## Protein content of goat ovaries from prepubertal and pubertal Anhui white goats [1-310 of 4967]

Left ovaries were removed from female Anhui white goats, an indigenous Chinese breed, either before puberty or after their first detected oestrus, and whole-tissue protein extracts were analysed together. The ovary combines follicles and oocytes with a connective-tissue stroma, blood vessels and smooth muscle, so its proteome mixes these cell types with proteins carried in by blood.

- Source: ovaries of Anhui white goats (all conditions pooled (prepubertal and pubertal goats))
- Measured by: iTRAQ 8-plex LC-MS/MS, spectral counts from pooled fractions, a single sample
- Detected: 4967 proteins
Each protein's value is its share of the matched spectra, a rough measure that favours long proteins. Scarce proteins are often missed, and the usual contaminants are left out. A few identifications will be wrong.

Rank	Symbol	Description	Share (%)
1	B3VHM9	Albumin	2
2	COL6A3	Collagen alpha-3(VI) chain	0.79
3	TF	Serotransferrin	0.71
4	ACTG1	Actin gamma 1	0.69
5	AHNAK	AHNAK nucleoprotein	0.66
6	FLNA	Filamin A	0.59
7	A0A8C2NUR3	Complement C3	0.58
8	MYH11	Myosin-11	0.56
9	APOA1	Apolipoprotein A-I	0.46
10	A0A8C2SGB4	Spectrin alpha chain, non-erythrocytic 1	0.36
11	A0A8C2N7E0	Myosin-9	0.35
12	HSPG2	Basement membrane-specific heparan sulfate proteoglycan core protein	0.33
13	VCL	Vinculin	0.33
14	DYNC1H1	Cytoplasmic dynein 1 heavy chain 1	0.32
15	COL14A1	Collagen alpha-1(XIV) chain	0.3
16	TLN1	Talin 1	0.29
17	PLEC	Plectin	0.29
18	HSP90AA1	Heat shock protein 90 alpha family class A member 1	0.29
19	LMNA	Prelamin-A/C	0.28
20	COL12A1	Collagen type XII alpha 1 chain	0.27
21	A0A452F074	Ig-like domain-containing protein	0.27
22	ACTN4	Actinin alpha 4	0.26
23	COL1A2	Collagen type I alpha 2 chain	0.23
24	A0A8C2RGX9	Fibrinogen alpha chain	0.23
25	A0A452DR93	Collagen alpha-1(VI) chain	0.23
26	SERPINH1	Serpin H1	0.22
27	GAPDH	Glyceraldehyde-3-phosphate dehydrogenase	0.22
28	HSPA8	Heat shock cognate 71 kDa protein	0.22
29	HBAII	II alpha globin	0.22
30	PKM	Pyruvate kinase	0.22
31	HSP90B1	Endoplasmin	0.22
32	LOC102189753	Uncharacterized protein	0.21
33	HSPA5	Endoplasmic reticulum chaperone BIP	0.21
34	ANXA6	Annexin	0.21
35	GSTM3	Glutathione S-transferase	0.21
36	TUBB2B	Tubulin beta chain	0.21
37	VIM	Vimentin	0.2
38	COL1A1	Collagen type I alpha 1 chain	0.2
39	ANXA2	Annexin	0.2
40	TUBA1A	Tubulin alpha chain	0.2
41	TPM1	Tropomyosin 1	0.2
42	CLTC	Clathrin heavy chain	0.19
43	Pdia3	Protein disulfide-isomerase	0.18
44	GC	Vitamin D-binding protein	0.18
45	HPX	Hemopexin	0.18
46	FLNB	Filamin B	0.18
47	DCN	Decorin	0.18
48	EEF2	Elongation factor 2	0.17
49	FN1	Fibronectin	0.17
50	HNRNPM	Heterogeneous nuclear ribonucleoprotein M	0.17
51	YWHAZ	Tyrosine 3-monooxygenase/tryptophan 5-monooxygenase activation protein zeta	0.17
52	SYNE2	Nesprin-2	0.17
53	EEF1A1	Elongation factor 1-alpha	0.17
54	TAGLN	Transgelin	0.16
55	NUMA1	Nuclear mitotic apparatus protein 1	0.16
56	MYH10	Myosin-10	0.16
57	ENO1	phosphopyruvate hydratase	0.16
58	A0A452DZD6	Ig-like domain-containing protein	0.15
59	LRP1	Prolow-density lipoprotein receptor-related protein 1	0.15
60	MSN	Moesin	0.15
61	ACTN1	Actinin alpha 1	0.15
62	DES	Desmin	0.15
63	GSN	Gelsolin	0.15
64	ATP5F1A	ATP synthase subunit alpha	0.15
65	FBN1	Fibrillin-1	0.15
66	HNRNPA2B1	Heterogeneous nuclear ribonucleoproteins A2/B1	0.15
67	SERPINC1	Antithrombin-III	0.15
68	IQGAP1	Ras GTPase-activating-like protein IQGAP1	0.14
69	A0A8C2RVD0	Sodium/potassium-transporting ATPase subunit alpha	0.14
70	LUM	Lumican	0.14
71	CFH	Complement factor H	0.14
72	LMNB1	Lamin-B1	0.14
73	ACTC1	Actin alpha cardiac muscle 1	0.14
74	VCP	Transitional endoplasmic reticulum ATPase	0.14
75	APOA4	Apolipoprotein A-IV	0.14
76	PDIA4	Protein disulfide-isomerase A4	0.14
77	PRDX6	Peroxiredoxin-6	0.13
78	PPIA	Peptidyl-prolyl cis-trans isomerase	0.13
79	PGK1	Phosphoglycerate kinase	0.13
80	CP	Ceruloplasmin	0.13
81	FGG	Fibrinogen gamma chain	0.13
82	MYLK	Myosin light chain kinase, smooth muscle	0.13
83	UTRN	Utrophin	0.13
84	AHCY	Adenosylhomocysteinase	0.12
85	STIP1	Stress-induced-phosphoprotein 1	0.12
86	LOC102174170	Glutathione S-transferase	0.12
87	A0A8C2NDC4	Alpha-2-macroglobulin bait region domain-containing protein	0.12
88	ITIH2	Inter-alpha-trypsin inhibitor heavy chain 2	0.12
89	P4HB	Protein disulfide-isomerase	0.12
90	COL6A2	Collagen type VI alpha 2 chain	0.12
91	A0A8C2PES8	Complement C5	0.12
92	MACF1	Microtubule actin crosslinking factor 1	0.12
93	CFB	Complement factor B	0.12
94	PEBP1	Phosphatidylethanolamine-binding protein 1	0.12
95	PRELP	Proline and arginine rich end leucine rich repeat protein	0.12
96	UBA1	Ubiquitin-like modifier-activating enzyme 1	0.12
97	A0A8C2SJM5	Inter-alpha-trypsin inhibitor heavy chain H1	0.12
98	HSPB1	Heat shock protein beta-1	0.12
99	MDH2	Malate dehydrogenase	0.11
100	SELENBP1	Methanethiol oxidase	0.11
101	MVP	Major vault protein	0.11
102	YWHAE	14-3-3 protein epsilon	0.11
103	SYNE1	Nesprin-1	0.11
104	ATP5F1B	ATP synthase subunit beta	0.11
105	P02077	Hemoglobin subunit beta-A	0.11
106	IDH1	Isocitrate dehydrogenase	0.11
107	ITIH4	Inter-alpha-trypsin inhibitor heavy chain 4	0.11
108	DDX17	RNA helicase	0.11
109	CCT3	T-complex protein 1 subunit gamma	0.11
110	LDHB	L-lactate dehydrogenase	0.1
111	LOC102176354	Haptoglobin	0.1
112	LOC102174166	Serpin domain-containing protein	0.1
113	TPI1	Triosephosphate isomerase	0.1
114	A0A8C2RTN7	Fatty acid synthase	0.1
115	EMILIN1	EMILIN-1	0.1
116	SERPINA1	Serpin family A member 1	0.1
117	A0A8C2NZ71	Alpha-1,4 glucan phosphorylase	0.1
118	CCT8	T-complex protein 1 subunit theta	0.1
119	DPYSL2	Dihydropyrimidinase-related protein 2	0.1
120	KRT8	Keratin, type II cytoskeletal 8	0.1
121	VCAN	Versican core protein	0.099
122	EPRS1	Bifunctional glutamate/proline--tRNA ligase	0.099
123	TKT	Transketolase	0.099
124	DPYSL3	Dihydropyrimidinase like 3	0.098
125	A0A8C2PB73	Ig-like domain-containing protein	0.098
126	CALR	Calreticulin	0.098
127	FLNC	Filamin C	0.097
128	CCT5	T-complex protein 1 subunit epsilon	0.097
129	A0A8C2RN37	Histidine kinase/HSP90-like ATPase domain-containing protein	0.097
130	C3	Complement C3	0.096
131	LAMB1	Laminin subunit beta-1	0.096
132	LOC102174926	Serpin domain-containing protein	0.096
133	MYO1C	Unconventional myosin-Ic	0.096
134	GDI2	Rab GDP dissociation inhibitor	0.095
135	DHX9	ATP-dependent RNA helicase A	0.095
136	HADHA	Trifunctional enzyme subunit alpha, mitochondrial	0.095
137	TPM4	Tropomyosin alpha-4 chain	0.095
138	PRDX1	Peroxiredoxin-1	0.095
139	LOC102172488	Transferrin-like domain-containing protein	0.094
140	MYOF	Myoferlin	0.093
141	HNRNPU	Heterogeneous nuclear ribonucleoprotein U	0.093
142	RRBP1	Ribosome-binding protein 1	0.093
143	PPIB	Peptidyl-prolyl cis-trans isomerase	0.093
144	A0A8C2R024	Annexin	0.092
145	NONO	Non-POU domain-containing octamer-binding protein	0.091
146	LAMB2	Laminin subunit beta-2	0.091
147	PRPF8	Pre-mRNA-processing-splicing factor 8	0.09
148	HSPD1	60 kDa heat shock protein, mitochondrial	0.09
149	CFL1	Cofilin 1	0.089
150	LOC102174291	Serpin domain-containing protein	0.089
151	MAP1B	Microtubule associated protein 1B	0.088
152	ACLY	ATP-citrate synthase	0.088
153	AHSG	Alpha-2-HS-glycoprotein	0.088
154	LOC102169793	Amine oxidase	0.088
155	LOC102173645	NADH-cytochrome b5 reductase	0.087
156	MAP4	Microtubule-associated protein	0.087
157	ITIH3	Inter-alpha-trypsin inhibitor heavy chain H3	0.086
158	MTHFD1	C-1-tetrahydrofolate synthase, cytoplasmic	0.086
159	ALDOA	Fructose-bisphosphate aldolase	0.086
160	HSPA9	Stress-70 protein, mitochondrial	0.086
161	LOC102189813	glutathione transferase	0.085
162	CCT2	T-complex protein 1 subunit beta	0.085
163	ALDH9A1	4-trimethylaminobutyraldehyde dehydrogenase	0.085
164	TPR	Nucleoprotein TPR	0.085
165	RPLP0	Ribosomal protein lateral stalk subunit P0	0.085
166	KRT19	Keratin, type I cytoskeletal 19	0.084
167	BGN	Biglycan	0.083
168	SFPQ	Splicing factor proline and glutamine rich	0.083
169	HSPA4	Heat shock 70 kDa protein 4	0.083
170	PARK7	Parkinson disease protein 7 homolog	0.082
171	CAND1	Cullin associated and neddylation dissociated 1	0.082
172	PFN1	Profilin	0.082
173	NPEPPS	Aminopeptidase	0.082
174	CAP1	Adenylyl cyclase-associated protein	0.081
175	EEF1G	Elongation factor 1-gamma	0.081
176	U5ILF5	Aldo-keto reductase family 1 member B1	0.081
177	LAMC1	Laminin subunit gamma-1	0.081
178	SND1	Staphylococcal nuclease domain-containing protein	0.08
179	H2AX	Histone H2A	0.08
180	SNRNP200	U5 small nuclear ribonucleoprotein 200 kDa helicase	0.08
181	NNT	NAD(P) transhydrogenase, mitochondrial	0.079
182	TGM2	Protein-glutamine gamma-glutamyltransferase 2	0.079
183	COPA	Coatomer subunit alpha	0.079
184	EIF4A2	RNA helicase	0.078
185	SLC25A6	ADP/ATP translocase	0.078
186	GANAB	Neutral alpha-glucosidase AB	0.078
187	CANX	Calnexin	0.078
188	H2BC11	Histone H2B	0.078
189	HSP70.1	Heat shock protein 70.1	0.078
190	ALDH1A1	Aldehyde dehydrogenase 1A1	0.077
191	EIF3A	Eukaryotic translation initiation factor 3 subunit A	0.077
192	PGAM1	Phosphoglycerate mutase	0.077
193	HK1	hexokinase	0.077
194	LMCD1	LIM and cysteine rich domains 1	0.077
195	HNRNPA3	Heterogeneous nuclear ribonucleoprotein A3	0.077
196	OLFML3	Olfactomedin like 3	0.077
197	LOC102183244	Small ribosomal subunit protein eS10	0.076
198	HNRNPL	Heteroous nuclear ribonucleoprotein L	0.076
199	WDR1	WD repeat-containing protein 1	0.076
200	CKAP4	Cytoskeleton associated protein 4	0.075
201	CCT4	T-complex protein 1 subunit delta	0.074
202	LOC102175560	Uncharacterized protein	0.074
203	TNS1	Tensin 1	0.074
204	PSME1	Proteasome activator complex subunit 1	0.074
205	TGFBI	Transforming growth factor-beta-induced protein ig-h3	0.074
206	LOC102190481	Glutathione S-transferase	0.073
207	FBN2	Fibrillin-2	0.073
208	GPI	Glucose-6-phosphate isomerase	0.073
209	LMNB2	Lamin-B2	0.073
210	SMC3	Structural maintenance of chromosomes protein	0.073
211	TTR	Transthyretin	0.072
212	LOC102180307	Histone H4	0.072
213	APOB	Apolipoprotein B	0.071
214	SERPINE2	Glia-derived nexin	0.071
215	PARP1	Poly [ADP-ribose] polymerase	0.071
216	OGN	Mimecan	0.07
217	EHD2	EH domain containing 2	0.07
218	MYL12A	Myosin light chain 12A	0.07
219	THBS1	Thrombospondin-1	0.07
220	LCP1	Lymphocyte cytosolic protein 1	0.07
221	GAL1	Galectin	0.07
222	CALD1	Caldesmon 1	0.07
223	UGGT1	UDP-glucose ceramide glucosyltransferase-like 1	0.07
224	IGF2R	Cation-independent mannose-6-phosphate receptor	0.07
225	LOC102182127	Clusterin	0.069
226	DDX1	ATP-dependent RNA helicase	0.069
227	EPHX1	Epoxide hydrolase	0.069
228	NID2	Nidogen-2	0.069
229	HDLBP	Vigilin	0.069
230	AKR1A1	Aldo-keto reductase family 1 member A1	0.069
231	FUBP1	Far upstream element-binding protein 1	0.068
232	F2	Prothrombin	0.068
233	DDB1	DNA damage-binding protein 1	0.067
234	LRPPRC	Leucine-rich PPR motif-containing protein, mitochondrial	0.067
235	P02082	Hemoglobin fetal subunit beta	0.067
236	MATR3	Matrin-3	0.066
237	LAP3	Cytosol aminopeptidase	0.066
238	NCL	Nucleolin	0.066
239	ACO2	Aconitate hydratase, mitochondrial	0.066
240	RPS3	Small ribosomal subunit protein uS3	0.066
241	PRDX2	Peroxiredoxin-2	0.066
242	A0A452DRV7	Catenin alpha-1	0.066
243	PRKAR2B	Protein kinase cAMP-dependent type II regulatory subunit beta	0.066
244	H1-3	H1.3 linker histone, cluster member	0.066
245	NID1	Nidogen-1	0.065
246	RPN1	Dolichyl-diphosphooligosaccharide--protein glycosyltransferase subunit 1	0.065
247	ANXA4	Annexin	0.065
248	SERPIND1	Serpin family D member 1	0.065
249	TCP1	T-complex protein 1 subunit alpha	0.065
250	HNRNPD	Heterogeneous nuclear ribonucleoprotein D0	0.064
251	A0A8C2Y116	Spondin-1	0.064
252	AGRN	Agrin	0.064
253	RPS27A	Ubiquitin-ribosomal protein eS31 fusion protein	0.064
254	EZR	Ezrin	0.064
255	LOC106503499	Histone H3	0.064
256	AP2B1	AP complex subunit beta	0.064
257	TAGLN2	Transgelin	0.064
258	HYOU1	Hypoxia up-regulated protein 1	0.064
259	XPO1	Exportin-1	0.063
260	TRIM28	Transcription intermediary factor 1-beta	0.063
261	PCBP1	Poly(rC) binding protein 1	0.063
262	A0A8C2Y104	Dysferlin	0.062
263	PLS3	Plastin-3	0.062
264	CCT6A	Chaperonin containing TCP1 subunit 6A	0.062
265	TUFM	Elongation factor Tu	0.062
266	A0A8C2P407	Collagen alpha-1(XVIII) chain	0.062
267	KHSRP	Far upstream element-binding protein 2	0.062
268	CAD	Multifunctional protein CAD	0.062
269	LAMA4	Laminin subunit alpha-4	0.062
270	AOX1	aldehyde oxidase	0.062
271	KPNB1	Importin subunit beta-1	0.061
272	AP2A1	AP-2 complex subunit alpha	0.061
273	DDX31	ATP-dependent RNA helicase	0.061
274	HUWE1	HECT-type E3 ubiquitin transferase	0.061
275	MYL6B	Myosin light chain 6B	0.061
276	ANXA1	Annexin	0.061
277	LOC102179374	Complement C3	0.061
278	FETUB	Fetuin B	0.06
279	CKAP5	Cytoskeleton-associated protein 5	0.06
280	CAPN1	Calpain-1 catalytic subunit	0.06
281	ACO1	Cytoplasmic aconitate hydratase	0.06
282	SAFB	Scaffold attachment factor B	0.06
283	G6PD	Glucose-6-phosphate 1-dehydrogenase	0.06
284	PDCD6IP	Programmed cell death 6-interacting protein	0.06
285	A0A8C2R350	6-phosphogluconate dehydrogenase, decarboxylating	0.06
286	ILF3	Interleukin enhancer binding factor 3	0.06
287	ALDH2	aldehyde dehydrogenase (NAD(+))	0.06
288	CCT7	T-complex protein 1 subunit eta	0.059
289	RTCB	RNA-splicing ligase RtcB homolog	0.059
290	VARS1	Valine--tRNA ligase	0.059
291	LOC100861197	Glutathione S-transferase	0.059
292	RPS13	Small ribosomal subunit protein uS15	0.059
293	TUBB4B	Tubulin beta chain	0.059
294	HMGB1	High mobility group protein B1	0.059
295	p97bcnt	p97Bcnt protein	0.059
296	PPP2R1A	Protein phosphatase 2 scaffold subunit Aalpha	0.058
297	EPB41L2	Protein 4.1	0.058
298	DDX39B	Spliceosome RNA helicase DDX39B	0.058
299	MDH1	Malate dehydrogenase	0.058
300	A0A8C2P6J0	Immunoglobulin C1-set domain-containing protein	0.058
301	HRG	Histidine-rich glycoprotein	0.057
302	SUN2	Sad1 and UNC84 domain containing 2	0.057
303	GNB2	G protein subunit beta 2	0.057
304	HNRNPA1	Heteroous nuclear ribonucleoprotein A1	0.057
305	COPB1	Coatomer subunit beta	0.057
306	HNRNPUL2	Heterogeneous nuclear ribonucleoprotein U-like protein 2	0.057
307	A0A8C2PK95	Collagen type III alpha 1 chain	0.057
308	PGM5	Phosphoglucomutase 5	0.057
309	PTGFRN	Prostaglandin F2 receptor negative regulator	0.057
310	PSMC3	Proteasome 26S subunit, ATPase 3	0.056

Extracellular matrix components rank high, including collagens of types VI, XII, XIV and I, decorin and the basement-membrane proteoglycan perlecan (HSPG2), consistent with the fibrous ovarian stroma. Plasma proteins such as albumin, serotransferrin, complement C3, apolipoprotein A-I, fibrinogen, hemopexin and alpha globin are also prominent, reflecting blood retained in this well-vascularised tissue. Smooth-muscle myosin-11 and cytoskeletal linkers like filamin A, vinculin, talin and plectin point to the contractile and vascular elements of the stroma.